# Replication protein A 14 kDa subunit (Rpa3) in Mus musculus [Q9CQ71]

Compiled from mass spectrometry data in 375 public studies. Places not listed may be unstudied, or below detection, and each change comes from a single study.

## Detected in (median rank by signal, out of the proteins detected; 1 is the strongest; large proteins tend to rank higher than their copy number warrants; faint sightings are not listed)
- CGR8 cells | no. 450 of 6000 (1 study)
- pluripotent stem cells | no. 630 of 7000 (1 study)
- pre-B cells | no. 470 of 3000 (2 studies, 280 to 660)
- thymus | no. 800 of 7800 (3 studies, 680 to 940)
- hematopoietic progenitor cells | no. 770 of 6600 (1 study)
- round spermatids | no. 790 of 6100 (2 studies, 260 to 1300)
- Hoxb8 progenitor cells | no. 710 of 4800 (1 study)
- activated T cells | no. 500 of 2300 (1 study)
- spermatocytes | no. 910 of 7000 (1 study)
- γδT17 cells | no. 850 of 6100 (1 study)
- preCFU-E bone marrow progenitors | no. 820 of 4400 (1 study)
- preMegE bone marrow progenitors | no. 810 of 4200 (1 study)
- LSK hematopoietic stem and progenitor cells | no. 500 of 1500 (1 study)
- head | no. 990 of 5800 (1 study)
- bone marrow pro/pre-B cells | no. 860 of 4200 (1 study)
- activated splenocytes | no. 950 of 5000 (1 study)
- neocortex | no. 960 of 5100 (1 study)
- embryonic stem cells | no. 970 of 4900 (26 studies, middle half 710 to 1500)
- neuroblastoma tumor | no. 1300 of 8200 (2 studies, 1100 to 1400)
- MutuDC cells | no. 1100 of 6400 (1 study)
- blood progenitor cells | no. 1300 of 8300 (1 study)
- embryonic cerebral cortex | no. 1200 of 6200 (2 studies, 610 to 1700)
- MII oocytes | no. 1100 of 5200 (3 studies, 940 to 2000)
- retinal progenitor cells | no. 1000 of 4700 (1 study)
- BMA3.1A7 cells | no. 1200 of 5500 (1 study)
- spleen T cells | no. 930 of 3300 (1 study)
- oocytes | no. 1000 of 3700 (3 studies, 700 to 1300)
- CD8+ T cells | no. 1400 of 6500 (14 studies, middle half 970 to 2400)
- testis | no. 1500 of 7800 (4 studies, 1100 to 2200)
- pancreatic cancer organoids | no. 1300 of 5100 (1 study)
- fetal liver HSPCs | no. 1100 of 3800 (1 study)
- blastocyst | no. 1200 of 4400 (3 studies, 980 to 2200)
- neural stem cells | no. 1100 of 4000 (3 studies, 690 to 1700)
- bone marrow stromal cells | no. 500 of 800 (1 study)
- orthotopic ovarian tumor | no. 550 of 930 (1 study)
- late 1-cell embryo | no. 1300 of 5200 (2 studies, 1100 to 1600)
- pancreatic epithelial cells | no. 1400 of 5400 (1 study)
- splenic CD4+ T cells | no. 780 of 1700 (1 study)
- Hepa 1-6 cells | no. 1500 of 6100 (2 studies, 950 to 2000)
- spermatogonia | no. 1500 of 5900 (2 studies, 820 to 2200)
- RAW264.7 cells | no. 1400 of 5100 (4 studies, 620 to 2600)
- 1-cell embryo | no. 980 of 2500 (1 study)
- Hoxb8-derived macrophages | no. 1400 of 5100 (2 studies, 1200 to 1700)
- morula | no. 1300 of 4300 (2 studies, 780 to 1900)
- bone marrow monocytes | no. 1300 of 4100 (1 study)
- late 2-cell embryo | no. 1500 of 5200 (2 studies)
- lymph node T cells | no. 1700 of 7000 (1 study)
- C2C12 myoblasts | no. 860 of 1700 (1 study)
- embryo | no. 1500 of 5400 (2 studies, 970 to 2100)
- CD4+ T cells | no. 1700 of 6600 (8 studies, middle half 960 to 2600)
- NIH-3T3 cells | no. 1600 of 5300 (6 studies, 1400 to 3700)
- mammary tumor cells | no. 1100 of 2700 (1 study)
- 4-cell embryo | no. 1300 of 3600 (2 studies, 1100 to 1500)
- ovary | no. 1800 of 6900 (2 studies, 1300 to 2400)
- metaphase II oocytes | no. 900 of 1600 (1 study)
- oocytes and preimplantation embryos | no. 1100 of 2600 (1 study)
- jejunum | no. 1800 of 6700 (2 studies)
- cytotoxic T cells | no. 1800 of 6600 (5 studies, 1700 to 2800)
- spleen | no. 1800 of 6600 (11 studies, middle half 1300 to 2400)
- bone marrow | no. 1800 of 6200 (3 studies, 1400 to 1900)
- hepatoma cells | no. 2100 of 8600 (1 study)
- Ba/F3 cells | no. 1600 of 4900 (3 studies, 970 to 2000)
- primary myoblasts | no. 1700 of 5000 (2 studies, 910 to 2400)
- Th17 cells | no. 1300 of 3100 (1 study)
- lung fibroblasts | no. 2000 of 7100 (1 study)
- renal proximal tubule cells | no. 1100 of 2000 (1 study)
- 8-cell embryo | no. 1500 of 3900 (2 studies)
- mIMCD-3 cells | no. 1700 of 5100 (2 studies, 1400 to 2000)
- embryonic fibroblasts | no. 1900 of 6400 (23 studies, middle half 1400 to 2600)
- T cells | no. 1900 of 6100 (3 studies, 900 to 2400)
- 2-cell embryo | no. 1200 of 2200 (1 study)
- somites | no. 2100 of 7500 (1 study)
- intestinal organoids | no. 1700 of 4600 (3 studies, 1300 to 2600)
- T-cell blasts | no. 1600 of 4100 (1 study)
- muscle satellite cells | no. 1300 of 2700 (1 study)
- AML12 cells | no. 1600 of 4100 (3 studies, 1600 to 3100)
- anterior presomitic mesoderm | no. 2200 of 7500 (1 study)
- activated B cells | no. 2200 of 7800 (2 studies, 1300 to 3000)
- Hoxb8-derived neutrophils | no. 1600 of 3900 (1 study)
- lung adenocarcinoma cells | no. 1900 of 5500 (1 study)
- naive CD4+ T cells | no. 1400 of 3100 (1 study)
- Neuro-2a cells | no. 2100 of 6900 (3 studies, 2000 to 3200)
- Pfa1 cells | no. 1600 of 4100 (1 study)
- gastruloids | no. 1900 of 5000 (1 study)
- full-grown oocytes | no. 1200 of 2200 (1 study)
- AML cells | no. 2000 of 5600 (1 study)
- pancreatic cancer cells | no. 2200 of 7100 (1 study)
- posterior presomitic mesoderm | no. 2300 of 7400 (1 study)
- CT26 cells | no. 1200 of 2100 (1 study)
- astrocytes | no. 2300 of 6800 (2 studies, 1300 to 3200)
- Paneth cells | no. 1900 of 4600 (1 study)
- cortical neurons (Mus musculus with West Nile virus) | no. 1900 of 4800 (1 study)
- fibroblasts | no. 2200 of 6400 (2 studies, 1300 to 3200)
- immortalized bone marrow-derived macrophages | no. 2100 of 5400 (2 studies, 1900 to 2200)
- Th2 cells | no. 2400 of 7200 (2 studies, 290 to 4500)
- leukemia stem cells | no. 2200 of 6100 (2 studies, 2000 to 2400)
- Pfa1 embryonic fibroblasts | no. 1200 of 1900 (1 study)
- dentate gyrus granule cell layer | no. 1800 of 3700 (1 study)
- liver-recruited macrophages | no. 2000 of 4600 (1 study)
- MIN6 cells | no. 2200 of 5600 (2 studies, 1700 to 2600)
- intestine | no. 2600 of 7800 (2 studies, 2000 to 3200)
- NCU10K cells | no. 1800 of 3600 (1 study)
- lung neutrophils | no. 1800 of 3800 (1 study)
- peritoneal macrophages | no. 2400 of 6800 (1 study)
- small cell lung cancer cells | no. 2300 of 5700 (1 study)
- kidney medullary cells | no. 2000 of 4200 (1 study)
- muscle stem cells | no. 2300 of 5900 (2 studies, 1700 to 3000)
- LLC cells | no. 2300 of 5500 (1 study)
- C2C12 cells | no. 2400 of 6100 (2 studies, 1800 to 2900)
- neural progenitor cells | no. 1500 of 2400 (3 studies, 520 to 1700)
- cardiac outflow tract | no. 2400 of 6200 (1 study)
- macrophages | no. 2300 of 5500 (2 studies, 2000 to 2600)
- immortalized macrophages | no. 2200 of 4900 (1 study)
- B cells | no. 2400 of 6000 (3 studies, 1600 to 3000)
- splenic red pulp macrophages | no. 2500 of 6400 (1 study)
- IMG microglial cells | no. 2700 of 7700 (2 studies, 2600 to 2900)
- colon | no. 2900 of 8800 (3 studies, 1200 to 3400)
- Paneth cells (Mus musculus with Salmonella enterica) | no. 2100 of 4600 (1 study)
- LM3 cells | no. 2400 of 5800 (1 study)
- large intestine | no. 2700 of 7300 (1 study)
- spinal cord stem cell cultures | no. 2800 of 7700 (1 study)
- GT1-7 cells | no. 1900 of 3700 (1 study)
- MPC3 cells | no. 1600 of 2500 (1 study)
- cortical neurons | no. 2500 of 6000 (5 studies, 2000 to 6000)
- embryo head | no. 2800 of 7400 (1 study)
- cortical cultures (Mus musculus with Human alphaherpesvirus 1) | no. 2100 of 4100 (1 study)
- cortical cultures | no. 2100 of 4200 (1 study)
- ML-1 cells | no. 2700 of 7000 (1 study)
- MEF cells | no. 2400 of 5100 (1 study)
- heart left ventricle | no. 1800 of 2900 (1 study)
- skeletal muscle | no. 2300 of 4600 (5 studies, 1100 to 2600)
- B16-F10 cells | no. 2900 of 7400 (1 study)
- cancer-associated fibroblasts | no. 2500 of 5500 (1 study)
- bone marrow-derived macrophages | no. 2600 of 6200 (8 studies, middle half 1800 to 3300)
- calvarial osteoblasts | no. 2300 of 4800 (1 study)
- iKras PDAC cells | no. 2400 of 5100 (1 study)
- Y1 cells | no. 2000 of 3400 (1 study)
- B16 cells | no. 2600 of 5600 (1 study)
- small intestine | no. 2700 of 6000 (2 studies, 2100 to 3300)
- glomerulus | no. 3000 of 7400 (2 studies, 1800 to 4100)
- kidney | no. 2900 of 6700 (6 studies, 1500 to 5000)
- skin fibroblasts | no. 2600 of 5400 (1 study)
- inhibitory forebrain neurons | no. 2200 of 3800 (1 study)
- alveolar macrophages | no. 2200 of 4000 (1 study)
- preosteoclasts | no. 2600 of 5600 (1 study)
- brown adipose tissue | no. 2600 of 5200 (2 studies, 2200 to 3000)
- KPK cells | no. 2200 of 3700 (1 study)
- gastrocnemius muscle | no. 2500 of 4700 (2 studies, 2400 to 2600)
- spinal cord neural stem cells | no. 2700 of 5400 (1 study)
- BV-2 cells | no. 2900 of 6200 (3 studies, 2800 to 3100)
- spinal cord macrophages | no. 3400 of 8400 (1 study)
- paw skin | no. 3100 of 6900 (2 studies, 2800 to 3300)
- J774A.1 cells | no. 2800 of 5900 (1 study)
- back skin | no. 2200 of 3600 (1 study)
- 3T3-L1 adipocytes | no. 2000 of 3000 (1 study)
- stomach | no. 3300 of 7700 (3 studies, 2800 to 4100)
- osteoclasts | no. 2200 of 3400 (1 study)
- muscle | no. 2200 of 3500 (2 studies, 2200 to 2300)
- hematopoietic stem cells | no. 2700 of 5100 (2 studies, 510 to 4900)
- heart | no. 2900 of 5500 (7 studies, 890 to 4500)
- mast cells | no. 3100 of 6600 (1 study)
- lung tumor | no. 2800 of 5000 (2 studies, 2700 to 2800)
- subcutaneous white adipose tissue | no. 3100 of 6100 (3 studies, 2600 to 4100)
- forearm bone | no. 3200 of 6400 (1 study)
- bEnd.3 cells | no. 2900 of 5300 (2 studies, 2500 to 3300)
- femur | no. 3200 of 6200 (1 study)
- retina | no. 2700 of 4500 (3 studies, 2000 to 3100)
- liver | no. 3300 of 6400 (25 studies, middle half 2900 to 4000)
- forepaw | no. 2400 of 3500 (1 study)
- intestinal epithelial cells | no. 3500 of 7300 (1 study)
- pelvis | no. 3200 of 6100 (1 study)
- C2C12 myotubes | no. 2600 of 3800 (3 studies, 650 to 4100)
- lung | no. 3600 of 7400 (6 studies, 1600 to 4000)
- brain endothelial cells | no. 3400 of 6400 (2 studies, 2700 to 4100)
- pericytes | no. 3000 of 5000 (1 study)
- dorsal root ganglion | no. 3800 of 7900 (3 studies, 2400 to 4700)
- calvaria | no. 2900 of 4600 (1 study)
- brain | no. 3500 of 6700 (11 studies, middle half 3000 to 4600)
- right ventricle | no. 3000 of 4800 (2 studies, 2700 to 3300)
- CLU177 cells | no. 2900 of 4100 (1 study)
- colon epithelial cells | no. 3700 of 6800 (3 studies, 1400 to 3900)
- E0771 cells | no. 3500 of 6000 (1 study)
- NSC-34 cells | no. 3600 of 6300 (1 study)
- cecum | no. 3000 of 4200 (1 study)
- glomeruli | no. 4500 of 9700 (1 study)
- gonadal white adipocytes | no. 4000 of 7600 (1 study)
- cortex | no. 3800 of 6700 (1 study)
- cerebellum | no. 3800 of 6400 (2 studies, 3500 to 4100)
- marginal zone B cells | no. 3400 of 4900 (1 study)
- splenic marginal zone B cells | no. 3400 of 4900 (1 study)
- N9 microglia | no. 4000 of 6300 (1 study)
- left atrium | no. 3700 of 5500 (1 study)
- hypothalamus | no. 4300 of 7100 (2 studies, 3800 to 4700)
- sciatic nerve | no. 4300 of 7000 (3 studies, 2100 to 4400)
- gonadal adipose tissue | no. 4100 of 6400 (1 study)
- microglia | no. 4100 of 6300 (7 studies, 2200 to 5100)
- diaphragm | no. 4000 of 6100 (1 study)
- ileum | no. 4100 of 6100 (1 study)
- cerebral cortex | no. 4400 of 6800 (1 study)
- bone marrow inflammatory monocytes | no. 4500 of 6700 (1 study)
- liver sinusoidal endothelial cells | no. 4500 of 6500 (1 study)
- hippocampus | no. 4600 of 6800 (7 studies, 3600 to 5400)
- hepatocytes | no. 4800 of 7100 (2 studies, 4200 to 5300)
- hippocampal neurons | no. 5200 of 8000 (1 study)
- thalamus | no. 5600 of 8800 (1 study)
- kidney glomerulus | no. 5700 of 8800 (1 study)

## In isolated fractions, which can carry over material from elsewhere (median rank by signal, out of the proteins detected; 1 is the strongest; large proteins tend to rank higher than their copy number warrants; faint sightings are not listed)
- mesothelial cells, cytosol | no. 750 of 4200 (1 study)
- bone marrow, cytoplasm | no. 1000 of 7300 (1 study)
- embryonic stem cells, nucleus | no. 810 of 4200 (3 studies, 770 to 1900)
- embryonic stem cells, mitotic chromosomes | no. 810 of 3100 (1 study)
- C2C12 cells, cytoplasm | no. 1400 of 6900 (1 study)
- GT1-7 cells, mitochondria | no. 1000 of 3400 (1 study)
- MH-S cells, extracellular vesicles | no. 1200 of 4300 (1 study)
- embryonic stem cells, chromatin | no. 1500 of 5700 (2 studies, 900 to 2100)
- mesothelial cells, membranes | no. 1800 of 6000 (1 study)

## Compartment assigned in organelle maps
- cytoplasm (UniProt gives nucleus) | liver

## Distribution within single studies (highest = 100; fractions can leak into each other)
- thymus 100, spleen 38
- BV-2 cells 100, microglia 33
- cerebellum 100, hippocampus 54, cerebral cortex 38
- bone marrow 100, spleen 79, large intestine 67, small intestine 64, down to kidney 25

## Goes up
- activated vs naive — primary B cells from mouse lymph nodes — 3.2x (n=3)
- anti-IgM (40 h) vs naive — B cells purified from lymph nodes of adult C57BL/6 mice — 1.8x (n=3)
- anti-IgM + anti-CD40 (40 h) vs naive — B cells purified from lymph nodes of adult C57BL/6 mice — 2x (n=3)
- anti-IgM + anti-CD40 + IL-4 (40 h) vs naive — B cells purified from lymph nodes of adult C57BL/6 mice — 2x (n=3)
- anti-IgM + IL-4 (40 h) vs naive — B cells purified from lymph nodes of adult C57BL/6 mice — 2x (n=3)
- day 3 vs day 0 of reprogramming, CYLD-deficient — mouse embryonic fibroblasts and early iPSC colonies during reprogramming with Yamanaka factors — 2.2x (n=3)
- young plasma sEV injection vs PBS injection — kidney of 21-month-old male C57BL/6J mice — 1.8x (n=4)
- CCl4 vs olive oil control — liver of male C57BL/6 mice — 1.6x (n=3)
- hepatocyte-specific Atg7 knockout vs control — cytoplasmic fraction of livers from 3-month-old C57BL/6 mice — 1.9x
- fast food-mimicking diet vs low-fat diet, both at 22 °C for 24 weeks — liver of adult male mice — 1.6x (n=6)
- IgE and IL-33 vs untreated — cultured primary mouse mast cells — 1.5x (n=4)
- IL-4 and IL-33 vs untreated — cultured primary mouse mast cells — 1.5x (n=4)
- IgE, IL-4 and IL-33 vs untreated — cultured primary mouse mast cells — 1.5x (n=4)

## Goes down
- LPS + IL-4 stimulation vs naive — primary B cells from mouse lymph nodes, activated in culture — 3.5x (n=3)
- rapamycin vs no rapamycin, both with anti-IgM + anti-CD40 + IL-4 — primary B cells from mouse lymph nodes, activated in culture — 2x (n=3)
- LPS and IL-4 (24 h) vs naive — CD19+ B cells sorted from lymph nodes of adult C57BL/6 mice — 2.6x (n=3)
- mTOR inhibitor (5 days) vs normal E4.5 — single pre-implantation mouse embryos — 2x (n=4)
- Compound 27 Elovl1 inhibitor (5 days) vs vehicle — cytoplasmic fraction of bone marrow cells from INR leukemic mice co-cultured with bone marrow endothelial cells — 1.8x (n=3)
- Compound 27 Elovl1 inhibitor (7 days) vs vehicle — membrane fraction of bone marrow cells from INR leukemic mice co-cultured with bone marrow endothelial cells — 1.9x (n=3)
- 4 weeks vs 1 week of age — brain of C57BL/6J mice — 1.6x (n=9)
- FOXK1 overexpression vs empty vector, both activated with CD3/CD28 for 48 h — primary CD4+ T cells from mice transduced with a Foxk1 vector vs primary CD4+ T cells from mice transduced with an empty vector — 1.5x (n=4)
- C. rodentium-attached vs non-attached cells, wild-type infection at 6 dpi — EpCAM+ colonic epithelial cells sorted from distal colon of C57BL/6 mice — 1.5x (n=3)
- C. rodentium-attached vs non-attached cells, CRM12 infection at 6 dpi — EpCAM+ colonic epithelial cells sorted from distal colon of C57BL/6 mice — 1.4x (n=3)
- day 4 neutrophils vs day 0 progenitors, control cells — neutrophils differentiated from mouse Hoxb8 cells for 4 days vs mouse Hoxb8 cell-derived progenitors, before differentiation — 2.3x (n=3)
- differentiated enterocyte-like state (Wnt inhibition with IWP-2) vs crypt-like state (Wnt stimulation with CHIR99021) — mini-gut organoids grown from mouse Lgr5+ intestinal stem cells in Matrigel — 1.7x (n=3)
- differentiated (Wnt inhibition, IWP-2) vs crypt-like (Wnt stimulation, CHIR99021) — mini-gut organoids grown in Matrigel from mouse Lgr5+ intestinal stem cells — 1.7x (n=3)
- 4 weeks vs 1 week of age — kidney of C57BL/6J mice — 1.8x (n=10)
- Slc33a1 knockout with empty vector vs Slc33a1 cDNA add-back — Slc33a1 knockout KPK mouse lung cancer cells — 1.3x (n=3)
- LPS (100 ng/ml, 24 h) vs untrained — macrophages differentiated in culture from mouse Hoxb8 progenitors with M-CSF — 1.5x (n=4)
- poly(I:C) (10 µg/ml, 24 h) vs untrained — macrophages differentiated in culture from mouse Hoxb8 progenitors with M-CSF — 1.5x (n=4)
- osmotic stress (sucrose 450 mosm/L, 24 h) vs control medium, both mock transfected — mouse embryonic fibroblast (MEF) cells — 2.7x (n=5)
- osmotic stress (sucrose 450 mosm/L, 24 h) vs control medium, both Bpgm knockdown — mouse embryonic fibroblast (MEF) cells — 1.5x (n=5)
- E15.5 vs E14 — neocortex lysate of CD-1 mice — 1.5x (n=3)
- P0 vs E17 — neocortex lysate of CD-1 mice — 2.9x (n=3)
- cycloheximide vs control — mouse NIH/3T3 fibroblasts — 2.2x (n=4)
- postnatal day 5 vs day 2 — oocytes isolated from mouse ovaries — 1.7x (n=6)
- 24 h 2D culture of primary hepatocytes vs whole liver — primary hepatocytes isolated from liver of adult male C57BL/6NTac mice and 2D-cultured vs liver of adult male C57BL/6NTac mice — 1.9x (n=8)
- ERK inhibitor (24 h) vs DMSO — primary myoblasts isolated from mouse gastrocnemius muscle and expanded in culture — 2.4x (n=3)
- Maea conditional knockout (Vav1-Cre) vs wild type — sorted blood reticulocytes of mice — 1.5x (n=2)
- early pachytene vs zygotene spermatocytes — sorted male germ cells from mouse testis — 1.5x (n=3)
- 4 weeks vs 1 week of age — spleen of C57BL/6J mice — 1.7x (n=10)
- fluvastatin pre-treatment vs none, both LPS + IL-4 in cholesterol-free medium — splenic B cells from adult C57BL/6J mice — 2.4x (n=4)

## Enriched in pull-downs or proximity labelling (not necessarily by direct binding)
- anti-beta-catenin pull-down vs IgG control pull-down, in Ikzf1/Ikzf3 knockout cells — BCR-ABL1 transformed mouse pre-B leukemia cells with Ikzf1 and Ikzf3 dual CRISPR knockout, anti-beta-catenin pull-downs vs BCR-ABL1 transformed mouse pre-B leukemia cells with Ikzf1 and Ikzf3 dual CRISPR knockout, anti-IgG control pull-downs — quantified only in KO beta-catenin IP (n=3)
- V5-ETV1 anti-V5 pull-down vs V5 peptide-competed control — anti-V5 immunoprecipitates from mouse embryonic fibroblasts expressing V5-tagged ETV1 — 9.4x (n=2)
- EdU pulse-chase (2 h) vs DMSO control with 2 h chase — streptavidin pull-downs of EdU-labelled DNA-bound proteins from murine polyomavirus-infected C57 mouse embryonic fibroblasts — quantified only in Chase EdU (n=5)
- wild-type Morc3-3xFLAG rescue pull-down vs untagged control pull-down — anti-FLAG pull-downs from crosslinked chromatin of mouse embryonic stem cells — quantified only in Morc3 wt rescue (n=3)

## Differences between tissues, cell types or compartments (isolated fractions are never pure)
- isolated brain endothelial cells vs full brain tissue — Mus musculus — 2.3x higher (n=4)
- nucleus vs cytosol — mouse neural stem cells — 1.8x lower (n=4)
- exosomes vs parental cell lysate — Mus musculus T-cell blasts — 16x lower (n=3)
- TIS vs parental cell lysate — Mus musculus T-cell blasts — 11x lower (n=3)
- exosomes vs parental cell lysate — Mus musculus T-cell blasts — 2.9x lower (n=3)
- tendon vs central muscle — soleus muscle of mice, dissected into parts — 6.4x lower (n=4)
- thymus vs spleen — Mus musculus — 2.2x higher (n=3)